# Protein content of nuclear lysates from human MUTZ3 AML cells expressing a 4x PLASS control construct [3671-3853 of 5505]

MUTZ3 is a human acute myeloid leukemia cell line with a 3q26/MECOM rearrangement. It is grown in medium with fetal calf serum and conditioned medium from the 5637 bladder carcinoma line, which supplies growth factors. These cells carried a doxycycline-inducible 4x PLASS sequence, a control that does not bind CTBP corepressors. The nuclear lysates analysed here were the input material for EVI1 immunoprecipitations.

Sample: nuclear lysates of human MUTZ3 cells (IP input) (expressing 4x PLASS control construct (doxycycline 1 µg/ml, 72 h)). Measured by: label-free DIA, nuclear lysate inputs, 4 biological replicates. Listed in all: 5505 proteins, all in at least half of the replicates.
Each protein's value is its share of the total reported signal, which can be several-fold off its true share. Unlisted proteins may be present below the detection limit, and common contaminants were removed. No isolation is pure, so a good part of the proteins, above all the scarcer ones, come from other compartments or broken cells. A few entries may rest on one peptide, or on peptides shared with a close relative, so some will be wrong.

| Rank | Gene | Accession | Name | Share (ppm) |
| --- | --- | --- | --- | --- |
| 3671 | ANXA2 | P07355 | Annexin A2 | 13 |
| 3672 | MADD | Q8WXG6 | MAP kinase-activating death domain protein | 13 |
| 3673 | EXOC4 | Q96A65 | Exocyst complex component 4 | 13 |
| 3674 | SERPINB6 | P35237 | Serpin B6 | 13 |
| 3675 | VPS35L | Q7Z3J2 | VPS35 endosomal protein-sorting factor-like | 13 |
| 3676 | PLAA | Q9Y263 | Phospholipase A-2-activating protein | 13 |
| 3677 | VMP1 | Q96GC9 | Vacuole membrane protein 1 | 13 |
| 3678 | OSTF1 | Q92882 | Osteoclast-stimulating factor 1 | 13 |
| 3679 | COA7 | Q96BR5 | Cytochrome c oxidase assembly factor 7 | 13 |
| 3680 | DPCD | Q9BVM2 | Protein DPCD | 13 |
| 3681 | ZRSR2 | Q15696 | U2 small nuclear ribonucleoprotein auxiliary factor 35 kDa subunit-related protein 2 | 13 |
| 3682 | DNAJB6 | O75190 | DnaJ homolog subfamily B member 6 | 13 |
| 3683 | PSTPIP1 | O43586 | Proline-serine-threonine phosphatase-interacting protein 1 | 13 |
| 3684 | TTF1 | Q15361 | Transcription termination factor 1 | 13 |
| 3685 | CRAMP1 | Q96RY5 | Protein cramped-like | 13 |
| 3686 | VPS41 | P49754 | Vacuolar protein sorting-associated protein 41 homolog | 13 |
| 3687 | FAH | P16930 | Fumarylacetoacetase | 13 |
| 3688 | AKR7A2 | O43488 | Aflatoxin B1 aldehyde reductase member 2 | 13 |
| 3689 | GFI1B | Q5VTD9 | Zinc finger protein Gfi-1b | 13 |
| 3690 | PTPA | Q15257 | Serine/threonine-protein phosphatase 2A activator | 13 |
| 3691 | TOMM6 | Q96B49 | Mitochondrial import receptor subunit TOM6 homolog | 13 |
| 3692 | PDK2 | Q15119 | [Pyruvate dehydrogenase (acetyl-transferring)] kinase isozyme 2, mitochondrial | 13 |
| 3693 | LPCAT1 | Q8NF37 | Lysophosphatidylcholine acyltransferase 1 | 13 |
| 3694 | TXNDC17 | Q9BRA2 | Thioredoxin domain-containing protein 17 | 13 |
| 3695 | PSMD11 | O00231 | 26S proteasome non-ATPase regulatory subunit 11 | 13 |
| 3696 | TMED3 | Q9Y3Q3 | Transmembrane emp24 domain-containing protein 3 | 13 |
| 3697 | PLXND1 | Q9Y4D7 | Plexin-D1 | 13 |
| 3698 | LMAN2L | Q9H0V9 | VIP36-like protein | 13 |
| 3699 | ASAH1 | A0A1B0GTM3 | Isoform of Q13510, ceramidase | 13 |
| 3700 | RNPEP | Q9H4A4 | Aminopeptidase B | 13 |
| 3701 | VPS45 | Q9NRW7 | Vacuolar protein sorting-associated protein 45 | 13 |
| 3702 | MED29 | Q9NX70 | Mediator of RNA polymerase II transcription subunit 29 | 13 |
| 3703 | PALD1 | Q9ULE6 | Paladin | 13 |
| 3704 | GIT1 | Q9Y2X7 | ARF GTPase-activating protein GIT1 | 13 |
| 3705 | TRABD | Q9H4I3 | TraB domain-containing protein | 13 |
| 3706 | TENT2 | Q6PIY7 | Poly(A) RNA polymerase GLD2 | 13 |
| 3707 | CRK | P46108 | Adapter molecule crk | 13 |
| 3708 | ATP6AP1 | Q15904 | V-type proton ATPase subunit S1 | 13 |
| 3709 | ABR | I3L4Y1 | Isoform of Q12979, Active breakpoint cluster region-related protein | 13 |
| 3710 | VPS37B | Q9H9H4 | Vacuolar protein sorting-associated protein 37B | 13 |
| 3711 | POLD3 | Q15054 | DNA polymerase delta subunit 3 | 13 |
| 3712 | HAUS7 | Q99871 | HAUS augmin-like complex subunit 7 | 13 |
| 3713 | BCR | P11274 | Breakpoint cluster region protein | 13 |
| 3714 | TOMM7 | Q9P0U1 | Mitochondrial import receptor subunit TOM7 homolog | 13 |
| 3715 | CHTF18 | Q8WVB6 | Chromosome transmission fidelity protein 18 homolog | 13 |
| 3716 | STRN4 | Q9NRL3 | Striatin-4 | 13 |
| 3717 | BAG1 | Q99933 | BAG family molecular chaperone regulator 1 | 13 |
| 3718 | TOMM70 | O94826 | Mitochondrial import receptor subunit TOM70 | 12 |
| 3719 | URB2 | Q14146 | Unhealthy ribosome biogenesis protein 2 homolog | 12 |
| 3720 | ACTR10 | Q9NZ32 | Actin-related protein 10 | 12 |
| 3721 | ELF4 | Q99607 | ETS-related transcription factor Elf-4 | 12 |
| 3722 | MAP2K2 | P36507 | Dual specificity mitogen-activated protein kinase kinase 2 | 12 |
| 3723 | ISCA2 | Q86U28 | Iron-sulfur cluster assembly 2 homolog, mitochondrial | 12 |
| 3724 | ARHGAP4 | P98171 | Rho GTPase-activating protein 4 | 12 |
| 3725 | MOV10 | Q9HCE1 | Helicase MOV-10 | 12 |
| 3726 | CROCC | Q5TZA2 | Rootletin | 12 |
| 3727 | MPRIP | A0A494BZV2 | Isoform of Q6WCQ1, Myosin phosphatase Rho-interacting protein | 12 |
| 3728 | PPP4C | P60510 | Serine/threonine-protein phosphatase 4 catalytic subunit | 12 |
| 3729 | MAPKAPK2 | P49137 | MAP kinase-activated protein kinase 2 | 12 |
| 3730 | TASP1 | Q9H6P5 | Threonine aspartase 1 | 12 |
| 3731 | NEIL2 | Q969S2 | Endonuclease 8-like 2 | 12 |
| 3732 | TASOR2 | Q5VWN6 | Protein TASOR 2 | 12 |
| 3733 | NEK9 | Q8TD19 | Serine/threonine-protein kinase Nek9 | 12 |
| 3734 | RPF2 | Q9H7B2 | Ribosome production factor 2 homolog | 12 |
| 3735 | EML4 | Q9HC35 | Echinoderm microtubule-associated protein-like 4 | 12 |
| 3736 | SLC25A40 | Q8TBP6 | Mitochondrial glutathione transporter SLC25A40 | 12 |
| 3737 | AASDHPPT | Q9NRN7 | L-aminoadipate-semialdehyde dehydrogenase-phosphopantetheinyl transferase | 12 |
| 3738 | FDFT1 | P37268 | Squalene synthase | 12 |
| 3739 | PSMD4 | P55036 | 26S proteasome non-ATPase regulatory subunit 4 | 12 |
| 3740 | TATDN3 | Q17R31 | Deoxyribonuclease TATDN3 | 12 |
| 3741 | EAPP | Q56P03 | E2F-associated phosphoprotein | 12 |
| 3742 | KIT | P10721 | Mast/stem cell growth factor receptor Kit | 12 |
| 3743 | VCL | P18206 | Vinculin | 12 |
| 3744 | PAFAH1B2 | P68402 | Platelet-activating factor acetylhydrolase IB subunit alpha2 | 12 |
| 3745 | NEDD1 | Q8NHV4 | Protein NEDD1 | 12 |
| 3746 | ACADS | P16219 | Short-chain specific acyl-CoA dehydrogenase, mitochondrial | 12 |
| 3747 | MARK3 | P27448 | MAP/microtubule affinity-regulating kinase 3 | 12 |
| 3748 | GATD3 | P0DPI2 | Glutamine amidotransferase-like class 1 domain-containing protein 3, mitochondrial | 12 |
| 3749 | PAK4 | O96013 | Serine/threonine-protein kinase PAK 4 | 12 |
| 3750 | TADA1 | Q96BN2 | Transcriptional adapter 1 | 12 |
| 3751 | PCK2 | Q16822 | Phosphoenolpyruvate carboxykinase [GTP], mitochondrial | 12 |
| 3752 | MYL1/MYL3 | P05976 | Myosin light chain 1/3, skeletal muscle isoform | 12 |
| 3753 | ATP6V0C | H3BNI4 | Isoform of P27449, V-type proton ATPase proteolipid subunit | 12 |
| 3754 | PIH1D1 | Q9NWS0 | PIH1 domain-containing protein 1 | 12 |
| 3755 | EEF1E1 | O43324 | Eukaryotic translation elongation factor 1 epsilon-1 | 12 |
| 3756 | TRIM38 | O00635 | E3 ubiquitin-protein ligase TRIM38 | 12 |
| 3757 | CTDSP1 | Q9GZU7 | Carboxy-terminal domain RNA polymerase II polypeptide A small phosphatase 1 | 12 |
| 3758 | ARHGAP30 | Q7Z6I6 | Rho GTPase-activating protein 30 | 12 |
| 3759 | SKI | P12755 | Ski oncogene | 12 |
| 3760 | TRPS1 | Q9UHF7 | Zinc finger transcription factor Trps1 | 12 |
| 3761 | FAM111A | Q96PZ2 | Serine protease FAM111A | 12 |
| 3762 | PUM2 | Q8TB72 | Pumilio homolog 2 | 12 |
| 3763 | SPG7 | Q9UQ90 | Mitochondrial inner membrane m-AAA protease component paraplegin | 12 |
| 3764 | R3HDM1 | Q15032 | R3H domain-containing protein 1 | 12 |
| 3765 | DERPC | P0CG12 | Decreased expression in renal and prostate cancer protein | 12 |
| 3766 | HMOX2 | P30519 | Heme oxygenase 2 | 12 |
| 3767 | PTRH1 | Q86Y79 | Peptidyl-tRNA hydrolase | 12 |
| 3768 | TOR1A | O14656 | Torsin-1A | 12 |
| 3769 | GET3 | O43681 | ATPase GET3 | 12 |
| 3770 | GNB1L | Q9BYB4 | Guanine nucleotide-binding protein subunit beta-like protein 1 | 12 |
| 3771 | POLR3D | P05423 | DNA-directed RNA polymerase III subunit RPC4 | 12 |
| 3772 | CTPS1 | P17812 | CTP synthase 1 | 12 |
| 3773 | AEBP2 | Q6ZN18 | Zinc finger protein AEBP2 | 12 |
| 3774 | SENP6 | Q9GZR1 | Sentrin-specific protease 6 | 12 |
| 3775 | ARL3 | P36405 | ADP-ribosylation factor-like protein 3 | 12 |
| 3776 | H2AZ1/H2AZ2 | P0C0S5 | Histone H2A.Z | 12 |
| 3777 | CNK3/IPCEF1/IPCEF1 | G9CGD6 | CNK3/IPCEF1 fusion protein | 12 |
| 3778 | DDAH2 | O95865 | Putative hydrolase DDAH2 | 12 |
| 3779 | DTD2 | Q96FN9 | D-aminoacyl-tRNA deacylase 2 | 12 |
| 3780 | SLC25A17 | O43808 | Peroxisomal membrane protein PMP34 | 12 |
| 3781 | WDFY4 | Q6ZS81 | WD repeat- and FYVE domain-containing protein 4 | 12 |
| 3782 | GSR | P00390 | Glutathione reductase, mitochondrial | 12 |
| 3783 | ATAD5 | Q96QE3 | ATPase family AAA domain-containing protein 5 | 12 |
| 3784 | ORAI1 | Q96D31 | Calcium release-activated calcium channel protein 1 | 12 |
| 3785 | RAB24 | Q969Q5 | Ras-related protein Rab-24 | 12 |
| 3786 | OMA1 | Q96E52 | Metalloendopeptidase OMA1, mitochondrial | 12 |
| 3787 | PGM2 | Q96G03 | Phosphopentomutase | 12 |
| 3788 | PRIM2 | P49643 | DNA primase large subunit | 12 |
| 3789 | AHCTF1 | Q8WYP5 | Protein ELYS | 12 |
| 3790 | GOSR2 | A0A1W2PPG1 | Isoform of O14653, Golgi SNAP receptor complex member 2 | 12 |
| 3791 | ADRM1 | Q16186 | Proteasomal ubiquitin receptor ADRM1 | 12 |
| 3792 | GIGYF2 | Q6Y7W6 | GRB10-interacting GYF protein 2 | 12 |
| 3793 | PDLIM5 | Q96HC4 | PDZ and LIM domain protein 5 | 12 |
| 3794 | LARS1 | Q9P2J5 | Leucine--tRNA ligase, cytoplasmic | 12 |
| 3795 | XPNPEP1 | Q9NQW7 | Xaa-Pro aminopeptidase 1 | 12 |
| 3796 | AFG2B | Q9BVQ7 | ATPase family gene 2 protein homolog B | 12 |
| 3797 | HECW2 | Q9P2P5 | E3 ubiquitin-protein ligase HECW2 | 12 |
| 3798 | LMCD1 | Q9NZU5 | LIM and cysteine-rich domains protein 1 | 12 |
| 3799 | GORASP2 | Q9H8Y8 | Golgi reassembly-stacking protein 2 | 12 |
| 3800 | ZBTB17 | Q13105 | Zinc finger and BTB domain-containing protein 17 | 12 |
| 3801 | BAZ2A | Q9UIF9 | Bromodomain adjacent to zinc finger domain protein 2A | 12 |
| 3802 | HDDC2 | Q7Z4H3 | 5'-deoxynucleotidase HDDC2 | 12 |
| 3803 | ZNF655 | Q8N720 | Zinc finger protein 655 | 12 |
| 3804 | SIMC1 | Q8NDZ2 | SUMO-interacting motif-containing protein 1 | 12 |
| 3805 | WRN | Q14191 | Bifunctional 3'-5' exonuclease/ATP-dependent helicase WRN | 12 |
| 3806 | MAT2B | Q9NZL9 | Methionine adenosyltransferase 2 subunit beta | 11 |
| 3807 | SLC25A33 | Q9BSK2 | Solute carrier family 25 member 33 | 11 |
| 3808 | SFMBT2 | Q5VUG0 | Scm-like with four MBT domains protein 2 | 11 |
| 3809 | SIRPA | P78324 | Tyrosine-protein phosphatase non-receptor type substrate 1 | 11 |
| 3810 | BRCA1 | P38398 | Breast cancer type 1 susceptibility protein | 11 |
| 3811 | SCARB1 | Q8WTV0 | Scavenger receptor class B member 1 | 11 |
| 3812 | ANAPC15 | P60006 | Anaphase-promoting complex subunit 15 | 11 |
| 3813 | SLC39A7 | Q92504 | Zinc transporter SLC39A7 | 11 |
| 3814 | WDR6 | Q9NNW5 | tRNA (34-2'-O)-methyltransferase regulator WDR6 | 11 |
| 3815 | PTPRA | P18433 | Receptor-type tyrosine-protein phosphatase alpha | 11 |
| 3816 | TMEM223 | A0PJW6 | Transmembrane protein 223 | 11 |
| 3817 | FBXO22 | Q8NEZ5 | F-box only protein 22 | 11 |
| 3818 | PSMD14 | O00487 | 26S proteasome non-ATPase regulatory subunit 14 | 11 |
| 3819 | SCAF1 | Q9H7N4 | Splicing factor, arginine/serine-rich 19 | 11 |
| 3820 | MPHOSPH10 | O00566 | U3 small nucleolar ribonucleoprotein protein MPP10 | 11 |
| 3821 | MSANTD4 | Q8NCY6 | Myb/SANT-like DNA-binding domain-containing protein 4 | 11 |
| 3822 | FAM76A | Q8TAV0 | Protein FAM76A | 11 |
| 3823 | GOSR1 | O95249 | Golgi SNAP receptor complex member 1 | 11 |
| 3824 | TSHZ1 | Q6ZSZ6 | Teashirt homolog 1 | 11 |
| 3825 | MYD88 | Q99836 | Myeloid differentiation primary response protein MyD88 | 11 |
| 3826 | TMEM126B | Q8IUX1 | Complex I assembly factor TMEM126B, mitochondrial | 11 |
| 3827 | STUB1 | Q9UNE7 | E3 ubiquitin-protein ligase CHIP | 11 |
| 3828 | SLX4IP | Q5VYV7 | Protein SLX4IP | 11 |
| 3829 | JARID2 | Q92833 | Protein Jumonji | 11 |
| 3830 | MIER2 | Q8N344 | Mesoderm induction early response protein 2 | 11 |
| 3831 | LIN52 | Q52LA3 | Protein lin-52 homolog | 11 |
| 3832 | CDC45 | O75419 | Cell division control protein 45 homolog | 11 |
| 3833 | SNX20 | Q7Z614 | Sorting nexin-20 | 11 |
| 3834 | MYC | P01106 | Myc proto-oncogene protein | 11 |
| 3835 | PSMB4 | P28070 | Proteasome subunit beta type-4 | 11 |
| 3836 | C1orf174 | Q8IYL3 | UPF0688 protein C1orf174 | 11 |
| 3837 | PRKAB1 | Q9Y478 | 5'-AMP-activated protein kinase subunit beta-1 | 11 |
| 3838 | LIX1L | Q8IVB5 | LIX1-like protein | 11 |
| 3839 | AIMP2 | Q13155 | Aminoacyl tRNA synthase complex-interacting multifunctional protein 2 | 11 |
| 3840 | IL1RAP | Q9NPH3 | Interleukin-1 receptor accessory protein | 11 |
| 3841 | RP9 | Q8TA86 | Retinitis pigmentosa 9 protein | 11 |
| 3842 | EIF3M | Q7L2H7 | Eukaryotic translation initiation factor 3 subunit M | 11 |
| 3843 | POLA1 | P09884 | DNA polymerase alpha catalytic subunit | 11 |
| 3844 | ARL8B | Q9NVJ2 | ADP-ribosylation factor-like protein 8B | 11 |
| 3845 | GCA | P28676 | Grancalcin | 11 |
| 3846 | RNF113A | O15541 | E3 ubiquitin-protein ligase RNF113A | 11 |
| 3847 | EIF3K | Q9UBQ5 | Eukaryotic translation initiation factor 3 subunit K | 11 |
| 3848 | MTMR12 | Q9C0I1 | Myotubularin-related protein 12 | 11 |
| 3849 | ANKHD1 | Q8IWZ3 | Ankyrin repeat and KH domain-containing protein 1 | 11 |
| 3850 | SLX9 | Q9NSI2 | Ribosome biogenesis protein SLX9 homolog | 11 |
| 3851 | TMEM230 | Q96A57 | Transmembrane protein 230 | 11 |
| 3852 | CD48 | P09326 | CD48 antigen | 11 |
| 3853 | ZC3HAV1L | Q96H79 | Zinc finger CCCH-type antiviral protein 1-like | 11 |